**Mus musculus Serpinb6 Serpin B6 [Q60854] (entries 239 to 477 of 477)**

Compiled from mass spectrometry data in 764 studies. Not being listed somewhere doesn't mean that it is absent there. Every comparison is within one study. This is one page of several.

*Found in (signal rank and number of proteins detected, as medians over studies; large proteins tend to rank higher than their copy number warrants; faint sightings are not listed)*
* dentate gyrus [#1500 of 3800 (2 studies, 1200 to 1700)]
* cochlea [#870 of 1300 (1 study)]
* femur [#1500 of 3700 (2 studies, 710 to 2300)]
* retinal progenitor cells [#1700 of 4700 (1 study)]
* suprachiasmatic nucleus [#960 of 1500 (1 study)]
* ventral tegmental area [#1400 of 3200 (1 study)]
* cortical cultures [#1600 of 4200 (1 study)]
* embryo [#1900 of 5400 (2 studies, 1100 to 2700)]
* cerebral microvessels [#1200 of 2300 (1 study)]
* hippocampal neurons [#2200 of 7300 (2 studies, 1400 to 3000)]
* hepatocytes [#2200 of 7100 (2 studies, 1300 to 3000)]
* lineage-negative bone marrow cells [#1700 of 4000 (1 study)]
* CD4+ T cells [#2300 of 7100 (7 studies, 1500 to 3200)]
* pelvis [#2100 of 6100 (1 study)]
* dorsal root ganglion macrophages [#1200 of 1900 (1 study)]
* forebrain excitatory neurons [#1900 of 4700 (1 study)]
* neural progenitor cells [#1900 of 4600 (2 studies, 1600 to 2100)]
* full-grown oocytes [#1300 of 2200 (1 study)]
* forearm bone [#2200 of 6400 (1 study)]
* neural retina [#2300 of 6200 (2 studies, 1300 to 3200)]
* microglia [#2100 of 5200 (9 studies, middle half 1500 to 2400)]
* frontal cortex [#2200 of 5400 (2 studies, 1500 to 2900)]
* lens [#1700 of 3100 (2 studies, 1500 to 1900)]
* cortical GFP-negative cells [#1900 of 3900 (2 studies, 1700 to 2100)]
* motor cortex [#1400 of 2100 (1 study)]
* astrocytes [#2600 of 6800 (2 studies, 1200 to 4000)]
* calvaria [#2100 of 4600 (1 study)]
* retina [#2300 of 5300 (6 studies, 1900 to 2500)]
* 1-cell embryo [#1600 of 2500 (1 study)]
* lymph node T cells [#2800 of 7000 (1 study)]
* spermatocytes [#2800 of 7000 (1 study)]
* primary neurons [#3200 of 9200 (1 study)]
* Th2 cells [#2800 of 7200 (2 studies, 2800 to 2900)]
* oocytes [#2000 of 3600 (2 studies, 2000 to 2100)]
* T-cell blasts [#2200 of 4100 (1 study)]
* cultured hippocampal neurons [#2300 of 4400 (1 study)]
* inhibitory forebrain neurons [#2200 of 3800 (1 study)]
* morula [#2400 of 4300 (2 studies, 1400 to 3400)]
* hippocampal graft (Homo sapiens with Mus musculus) [#3300 of 7600 (1 study)]
* late 2-cell embryo [#2700 of 5200 (2 studies, 2000 to 3500)]
* kidney tubules [#2900 of 6100 (2 studies, 2900 to 3000)]
* neocortex [#2700 of 5100 (1 study)]
* spleen T cells [#2200 of 3300 (1 study)]
* 4-cell embryo [#2300 of 3600 (2 studies, 1300 to 3400)]
* naive CD4+ T cells [#2600 of 4500 (1 study)]
* late 1-cell embryo [#2900 of 5200 (2 studies, 2300 to 3500)]
* MII oocytes [#2900 of 5200 (2 studies, 2400 to 3400)]
* spinal cord neural stem cells [#3000 of 5400 (1 study)]
* induced regulatory T cells [#2500 of 3800 (1 study)]
* cortical neurons [#3200 of 5500 (5 studies, 1700 to 3700)]
* naive CD8+ T cells [#3000 of 4700 (2 studies, 2900 to 3100)]
* MutuDC cells [#3600 of 6400 (1 study)]
* cortical neurons (Mus musculus with West Nile virus) [#3200 of 4800 (1 study)]
* spinal cord macrophages [#4400 of 8400 (1 study)]
* embryonic cerebral cortex [#3900 of 6200 (2 studies, 2900 to 4900)]
* B cells [#4100 of 6000 (1 study)]
* spinal cord stem cell cultures [#5200 of 7700 (1 study)]

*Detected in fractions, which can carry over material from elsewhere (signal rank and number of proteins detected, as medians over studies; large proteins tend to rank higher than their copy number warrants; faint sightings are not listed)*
* feces, extracellular proteins (Mus musculus with microbial community) [#8 of 370 (1 study)]
* primary myoblasts, cytoplasm [#62 of 3800 (1 study)]
* gastrocnemius muscle, soluble fraction [#89 of 4300 (1 study)]
* 9091 pancreatic cancer cells, culture medium [#89 of 2700 (1 study)]
* C2C12 cells, cytoplasm [#140 of 6900 (1 study)]
* embryonic fibroblasts, cytoplasm [#80 of 2000 (1 study)]
* hepatic stellate cells, cytosol [#110 of 3100 (1 study)]
* bone marrow-derived macrophages, culture medium [#69 of 1200 (1 study)]
* C2C12 myotubes, culture medium [#90 of 1200 (1 study)]
* mast cells, secretome [#57 of 340 (1 study)]
* skeletal muscle, soluble fraction [#190 of 3100 (1 study)]
* small intestinal epithelial cells, cytosol [#250 of 4900 (1 study)]
* Renca cells, extracellular vesicles [#110 of 840 (1 study)]
* mesothelial cells, cytosol [#250 of 4200 (1 study)]
* embryonic fibroblasts, culture medium [#190 of 2300 (2 studies, 170 to 200)]
* dermal microvascular endothelial cells, extracellular vesicles [#230 of 3300 (1 study)]
* mast cell intracellular traps, secretome [#89 of 440 (1 study)]
* 3T3-J2 fibroblasts, culture medium [#140 of 1100 (1 study)]
* lung, nuclear extract [#380 of 7400 (1 study)]
* heart left ventricle, soluble fraction [#270 of 3800 (1 study)]
* skeletal muscle, cytosol [#170 of 1500 (1 study)]
* brain endothelial cells, culture medium [#200 of 2000 (1 study)]
* MC38 cells, culture medium [#190 of 1800 (1 study)]
* gonadal white adipocytes, culture medium [#380 of 6900 (1 study)]
* astrocytes, culture medium [#270 of 3400 (1 study)]
* tail tendon, soluble fraction [#250 of 2600 (1 study)]
* hepatocytes, culture medium [#190 of 1400 (1 study)]
* 8661 pancreatic cancer cells, culture medium [#280 of 2600 (1 study)]
* reprogrammed hepatocytes, culture medium [#220 of 1700 (1 study)]
* HCA1 hepatocellular carcinoma cells, extracellular vesicles [#140 of 560 (1 study)]
* embryonic fibroblasts, membranes [#380 of 3700 (1 study)]
* lung, extracellular vesicles [#390 of 3600 (1 study)]
* dental epithelium, cytoplasm [#180 of 790 (1 study)]
* lung, insoluble fraction [#300 of 2000 (1 study)]
* lung, soluble fraction [#300 of 1900 (1 study)]
* MIN6 cells, culture medium [#260 of 1100 (1 study)]
* pancreatic cancer cells, culture medium [#430 of 2800 (1 study)]
* heart, membranes [#580 of 4900 (1 study)]
* bone marrow neutrophils, neutrophil extracellular traps [#640 of 4600 (1 study)]
* cancer-associated fibroblasts, culture medium [#550 of 3400 (1 study)]
* tail tendon, high salt/SDS extract [#320 of 1100 (1 study)]
* hippocampus, cytosol [#860 of 7800 (1 study)]
* liver, post-nuclear supernatant [#620 of 3800 (1 study)]
* SCLC cells, extracellular vesicles [#510 of 2300 (1 study)]
* bone marrow, cytoplasm [#980 of 8000 (1 study)]
* cerebral cortex, cytosol [#1000 of 8200 (1 study)]
* cerebral cortex, synaptoneurosomes [#1100 of 8600 (1 study)]
* iKras PDAC cells, OOPS organic phase [#600 of 2600 (1 study)]
* heart, decellularized extracellular matrix [#600 of 2600 (1 study)]
* dental epithelium, nucleus [#560 of 2000 (1 study)]
* cortical cultures, culture medium (Mus musculus with Human alphaherpesvirus 1) [#660 of 2600 (1 study)]
* lung, integral membranes [#610 of 2200 (1 study)]
* hepatic stellate cells, membranes [#910 of 3900 (1 study)]
* liver, cytoplasm [#1200 of 6600 (1 study)]
* bone marrow neutrophils, neutrophil extracellular traps (Mus musculus with SFTS virus) [#970 of 4200 (1 study)]
* E0771 LM2 cells, plasma membrane [#880 of 3300 (1 study)]
* stem cells, chromatin [#1000 of 4300 (1 study)]
* embryonic stem cells, nucleus [#1100 of 4200 (1 study)]
* brain endothelial cells, extracellular vesicles [#1200 of 4900 (1 study)]
* cortical neuron neurites, neurites [#1200 of 4500 (1 study)]
* spinal cord, insoluble fraction [#1100 of 3800 (1 study)]
* C2C12 cells, nucleus [#1400 of 5800 (1 study)]
* striatum, synaptosomes [#1600 of 7800 (1 study)]
* brain, synaptoneurosomes [#1200 of 4300 (1 study)]
* cerebral cortex, synaptosomes [#1800 of 8100 (1 study)]
* hippocampus, synaptosomes [#1900 of 8100 (1 study)]
* cortical neuron soma, soma [#1700 of 5800 (1 study)]
* small intestinal epithelial cells, membranes [#1800 of 6400 (1 study)]
* embryonic stem cells, chromatin [#2000 of 7900 (1 study)]
* mesothelial cells, membranes [#1800 of 6000 (1 study)]
* kidney, nuclear extract [#2100 of 7200 (1 study)]

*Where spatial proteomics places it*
* cytosol [E14TG2a cells, RAW264.7 cells]

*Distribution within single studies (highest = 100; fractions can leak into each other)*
* lung 100, spleen 87, thymus 20
* blastocyst 100, 8-cell embryo 40, morula 37, MII oocytes 37, down to late 2-cell embryo 33
* BV-2 cells 100, cultured microglia 46, microglia 3
* skeletal muscle 100, spleen 38, heart 35, subcutaneous white adipose tissue 34, down to liver 3
* sciatic nerve 100, dorsal root ganglion 41, paw skin 40, dorsal spinal cord 19
* fractions of neural stem cells: cytosol 100, whole 64, nucleus 16
* fractions of 4T1 cells: large extracellular vesicles 100, motile vesicles 88, 2800 g pellet 77, small extracellular vesicles 46, down to blebbisomes 26

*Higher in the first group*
* primary B cells from mouse lymph nodes; MYCi361 vs untreated, both activated: 2.5× (n=3)
* B cells purified from lymph nodes of adult C57BL/6 mice; anti-IgM + anti-CD40 + IL-4 (40 h) vs naive: 1.9× (n=3)
* blastocysts from C57BL/6J female x PWK/PhJ male mice, cultured in vitro from 8-cell embryos vs full-grown oocytes of C57BL/6J female mice; blastocyst vs full-grown oocyte: 7.8× (n=2)
* FACS-sorted blood progenitor cells from mice; GATA-2 -77 enhancer mutant vs wild type: 1.9× (n=3)
* membrane fraction of bone marrow cells from INR leukemic mice co-cultured with bone marrow endothelial cells; Compound 27 Elovl1 inhibitor (7 days) vs vehicle: 1.7× (n=3)
* brain of C57BL/6J mice; 4 weeks vs 1 week of age: 1.5× (n=9)
* interscapular brown adipose tissue of mice; high-fat diet vs normal chow diet: 1.8× (n=4)
* mouse CD8 T cells activated and expanded in culture for 8 days; Dot1l knockout vs wild type: 1.6× (n=4)
* mouse CD8 T cells activated and expanded in culture for 8 days; SGC-0946 vs DMSO: 1.7× (n=4)
* cortex of E15.5 mouse embryos; Yamanaka factor induction (i4F-NES) vs control: 2.1× (n=4)
* immortalized mouse embryonic fibroblasts; Clpp knockout plus Lonp1 knockdown vs control: 1.5× (n=3)
* epididymal visceral white adipose tissue of mice; 8 weeks high-fat diet vs 8 weeks regular chow: 2.9× (n=5)
* epididymal visceral white adipose tissue of mice; 4 weeks high-fat diet then 4 weeks chow vs 8 weeks regular chow: 2.8× (n=5)
* mouse EPP2 pancreatic cancer cells with doxycycline-induced Cas9; Elp3 knockout vs control, both DMSO: 1.8× (n=5)
* mouse EPP2 pancreatic cancer cells with doxycycline-induced Cas9; Ctu1 knockout vs control, both with 50 nM rapamycin: 1.7× (n=5)
* mouse EPP2 pancreatic cancer cells with doxycycline-induced Cas9; Elp3 knockout vs control, both with 50 nM rapamycin: 1.8× (n=5)
* mouse EPP2 pancreatic cancer cells with doxycycline-induced Cas9; 50 nM rapamycin (40 h) vs DMSO in Ctu1 knockout cells: 1.7× (n=5)
* medium conditioned for 24 h by gonadal white adipose tissue adipocytes from high-fat-diet-fed mice; medium from Atg7 knockout adipocytes vs medium from wild type adipocytes, both on high-fat diet: 2.4× (n=4)
* heart tissue of mice; heterozygous Chchd10 mutant knock-in vs wild type: 2× (n=4)
* hearts of mice; AAV wild-type Rbm20 vs PBS, in wild-type mice: 1.4× (n=4)
* NP-40 soluble fraction of left ventricles of 14-17 week old mice; Rbm20 P635L knock-in vs wild type: 1.6× (n=6)
* NP-40 soluble fraction of left ventricles of 14-17 week old mice; Rbm20 R636Q knock-in vs wild type: 1.6× (n=6)
* Hoxb8-derived mouse macrophages; Borcs7 knockout vs vector control: 1.8× (n=8)
* mini-gut organoids grown from mouse Lgr5+ intestinal stem cells in Matrigel; differentiated enterocyte-like state (Wnt inhibition with IWP-2) vs crypt-like state (Wnt stimulation with CHIR99021): 2.2× (n=3)
* culture medium of mini-gut organoids grown from mouse Lgr5+ intestinal stem cells; differentiated enterocyte-like state (Wnt inhibition with IWP-2) vs crypt-like state (Wnt stimulation with CHIR99021): 1.6× (n=2)
* mini-gut organoids grown in Matrigel from mouse Lgr5+ intestinal stem cells; differentiated (Wnt inhibition, IWP-2) vs crypt-like (Wnt stimulation, CHIR99021): 2.2× (n=3)
* small intestinal organoids from VillinCreER T2 Cdk8 flox/flox Cdk19 knockout mice; 4-OHT-induced Cdk8 deletion (Cdk8/19 knockout) vs ethanol vehicle: 2× (n=3)
* kidney of adult mice; unilateral ureteral obstruction vs sham operation: 14× (n=5)
* whole lenses of postnatal day 1 C57BL/6J mice; K6W-Ub transgenic vs wild type, at postnatal day 1: 1.5× (n=3)
* whole lenses of postnatal day 30 C57BL/6J mice vs whole lenses of postnatal day 1 C57BL/6J mice; postnatal day 30 vs postnatal day 1, wild type: 1.8× (n=3)
* leukemia stem cell-enriched GFP+Kit+ bone marrow cells from mice transplanted with LSK cells transduced with an oncogene; AML1-ETO-driven vs MLL-AF9-driven leukemia: 5× (n=4)
* liver of male C57BL/6 mice; CCl4 vs olive oil control: 1.4× (n=3)
* livers of adult female mice after 24 h fasting; hepatocyte Tsc1 knockout with RagA GTP vs wild type: 2.3× (n=4)
* liver of mice; advanced NASH (fibrotic) vs normal: 1.7× (n=8)
* liver of mice; liver-specific Lonp1 knockout vs wild type: 1.9× (n=3)
* liver of mice; old (19-21 months) vs young adult (3-4 months): 3.2× (n=5)
* cytoplasmic fraction of livers from 3-month-old C57BL/6 mice; hepatocyte-specific Atg7 knockout vs control: 8.1×
* cytoplasmic fraction of livers from 3-month-old C57BL/6 mice; hepatocyte Atg7 knockout with p62 S351A vs control: 4.1×
* liver of adult male mice; fast food-mimicking diet vs low-fat diet, both at 22 °C for 24 weeks: 1.8× (n=6)
* quiescent primary lung fibroblasts from mice, grown to confluence in culture; 450 mOsm/l medium vs 350 mOsm/l control, both at 37 °C: 1.4× (n=2)
* cultured primary mouse mast cells; IgE and IL-33 vs untreated: 1.8× (n=4)
* matrix vesicles isolated from extracellular matrix of MC3T3-E1 mouse osteoblast cultures; day 21 vs day 7 of osteogenic differentiation: 2.1× (n=3)
* CD11b-positive microglia isolated from cerebrum of mice; APP NL-G-F knock-in vs wild type, 12 months old: 1.9× (n=3)
* mouse NIH-3T3 fibroblasts; valinomycin vs vehicle: 1.5× (n=3)
* pancreatic islets of female mice; beta-cell Vps41 knockout vs floxed control: 1.5× (n=3)
* phagosomes isolated from RAW264.7 mouse macrophages; IFN-γ activation vs resting: 1.9× (n=3)
* spleen of C57BL/6J mice; 4 weeks vs 1 week of age: 1.5× (n=10)
* tears of adult female mice; corneal abrasion (18 h) vs basal, in Pax6+/+ mice: 1.7× (n=5)
* tears of adult female mice; Pax6+/- mutant vs Pax6+/+ control, basal tears: 1.9× (n=5)
* testis of 11-month-old male mice; human aromatase overexpression (AROM+) vs wild type: 1.8× (n=3)
* in vitro polarised CD4+ T cells from spleen and lymph nodes of mice; pathogenic Th2 (TSLP + anti-GITR) vs classical Th2 polarisation, in HDAC1 knockout cells: 2.2× (n=4)
* 24 h urine collections from adult LRP2(fl/fl);apoE-Cre mice; proximal tubule megalin deletion vs Cre-negative control, before cardiac arrest and CPR: 3.3× (n=2)

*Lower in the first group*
* primary B cells from mouse lymph nodes; activated vs naive: 6× (n=3)
* CD19+ B cells sorted from lymph nodes of adult C57BL/6 mice; LPS and IL-4 (24 h) vs naive: 1.6× (n=3)
* B cells purified from lymph nodes of adult C57BL/6 mice; anti-CD40 (40 h) vs naive: 2.4× (n=3)
* B cells purified from lymph nodes of adult C57BL/6 mice; anti-CD40 + IL-4 (40 h) vs naive: 2.4× (n=3)
* B cells purified from lymph nodes of adult C57BL/6 mice; anti-IgM (40 h) vs naive: 4× (n=3)
* B cells purified from lymph nodes of adult C57BL/6 mice; anti-IgM + anti-CD40 (40 h) vs naive: 2.1× (n=3)
* single pre-implantation mouse embryos; FOXO inhibitor vs none, both under mTOR inhibitor for 5 days: 1.6× (n=4)
* blood plasma of haptoglobin-knockout mice; 5 days after Trypanosoma brucei brucei infection vs before infection, in haptoglobin-knockout mice: 2.3× (n=4)
* blood plasma of C57BL/6 (Black) mice; 12 days after Trypanosoma brucei brucei infection vs before infection, in control Black mice: 2.7× (n=3)
* bone marrow-derived macrophages from C57BL/6 mice differentiated in culture with M-CSF; PGN4.9 nanoadjuvant vs no nanoadjuvant, in IL-4-polarised macrophages: 1.7× (n=3)
* bronchoalveolar lavage fluid of mice; LPS (48 h) vs unchallenged, wild type mice: 2.6×
* bronchoalveolar lavage fluid of mice; LPS (48 h) vs unchallenged, mannose receptor knockout mice: 3.7×
* EpCAM+ colonic epithelial cells sorted from distal colon of C57BL/6 mice; wild-type C. rodentium-attached cells (6 dpi) vs uninfected: 4.1× (n=3)
* EpCAM+ colonic epithelial cells sorted from distal colon of C57BL/6 mice; CRM12 C. rodentium-attached cells (6 dpi) vs uninfected: 3.3× (n=3)
* EpCAM+ colonic epithelial cells sorted from distal colon of C57BL/6 mice; C. rodentium-attached vs non-attached cells, wild-type infection at 6 dpi: 1.6× (n=3)
* EpCAM+ colonic epithelial cells sorted from distal colon of C57BL/6 mice; C. rodentium-attached vs non-attached cells, CRM12 infection at 6 dpi: 1.5× (n=3)
* mouse embryonic fibroblasts and early iPSC colonies during reprogramming with Yamanaka factors; CYLD-deficient vs wild-type, day 3 of reprogramming: 2.3× (n=3)
* mouse embryonic fibroblasts and early iPSC colonies during reprogramming with Yamanaka factors; CYLD-deficient vs wild-type, day 4 of reprogramming: 3.9× (n=3)
* gastrocnemius muscle of adult male mice; COX10 knockout vs wild type: 1.6× (n=3)
* mouse embryonic stem cell-derived gastruloids; 96 h vs 0 h: 1.6× (n=3)
* mouse embryonic stem cell-derived gastruloids; 120 h vs 0 h: 1.8× (n=3)
* immortalized mouse macrophages (wild type); LPS (6 h) vs untreated: 1.6× (n=3)
* immortalized mouse macrophages (wild type); LPS (24 h) vs untreated: 1.7× (n=3)
* immortalized mouse macrophages with CRISPR MARCKS knockout; LPS (6 h) vs untreated, in MARCKS knockout cells: 1.7× (n=3)
* immortalized mouse macrophages with CRISPR MARCKS knockout; LPS (24 h) vs untreated, in MARCKS knockout cells: 2.1× (n=3)
* liver of C57BL/6J mice; 4 weeks vs 1 week of age: 1.6× (n=10)
* cytoplasmic fraction of livers from 3-month-old C57BL/6 mice; p62 T352A knock-in vs p62 wild type, both with hepatocyte Atg7 knockout: 4.7×
* primary hepatocytes isolated from liver of adult male C57BL/6NTac mice and 2D-cultured vs liver of adult male C57BL/6NTac mice; 24 h 2D culture of primary hepatocytes vs whole liver: quantified only in Liver (n=8)
* white adipose tissue of mice; 5% protein vs 20% protein diet, both high-carbohydrate, wild type: 2× (n=4)

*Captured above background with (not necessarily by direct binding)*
* chromatin immunoprecipitates from formaldehyde-crosslinked liver of C57BL/6N mice; CLOCK pull-down vs IgG control, ZT7: quantified only in CLOCK ZT7 (n=4)
* anti-FLAG pull-downs from testis of adult mice; FLAG knock-in pull-down vs control pull-down: quantified only in FLAG knock-in (n=2)

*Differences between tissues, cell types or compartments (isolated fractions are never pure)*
* extracellular vesicles from mouse 4T1 breast cancer cells; MoVes vs small EVs: 2.1× higher (n=3)
* Mus musculus; isolated brain endothelial cells vs full brain tissue: 3.7× higher (n=4)
* Mus musculus; GFP-positive interneurons vs GFP-negative cells, both sham: 3× lower (n=6)
* Mus musculus; dorsal spinal cord vs dorsal root ganglia: 2.2× lower (n=6)
* FACS-sorted cells from mouse embryonic stem cell-derived gastruloids; RFP-positive vs reporter-negative cells: 1.8× higher (n=3)
* Mus musculus; hippocampus vs cerebral cortex: 1.6× higher (n=16)
* Mus musculus; kidney vs brain: 1.3× lower (n=2)
* Mus musculus nuclear extract; kidney vs liver, ZT4: 2.8× higher (n=3)
* Mus musculus nuclear extract; kidney vs liver, ZT7: 2.3× higher (n=3)
* Mus musculus; Lgr5-high cells vs Lgr5-low cells: 1.6× lower (n=12)
* Mus musculus nuclear extract; lung vs liver, ZT7: 19× higher (n=3)
* Mus musculus nuclear extract; lung vs liver, ZT10: 5.8× higher (n=3)
* Mus musculus; mesangial cells vs endothelial cells: 1.6× lower (n=5)
* mouse neural stem cells; nucleus vs whole cell input: 3.9× lower (n=4)
* mouse neural stem cells; nucleus vs cytosol: 6.2× lower (n=4)
* Mus musculus; sorted mast cells vs total peritoneal exudate cells: 2.8× higher (n=6)
* Mus musculus T-cell blasts; exosomes vs parental cell lysate: 3.3× higher (n=3)
* Mus musculus T-cell blasts; exosomes vs parental cell lysate: 2× higher (n=3)
* Mus musculus T-cell blasts; CD8+ vs CD4+ T-cell blast lysate: 2.8× higher (n=3)
* Mus musculus; thymus vs spleen: 4.5× lower (n=3)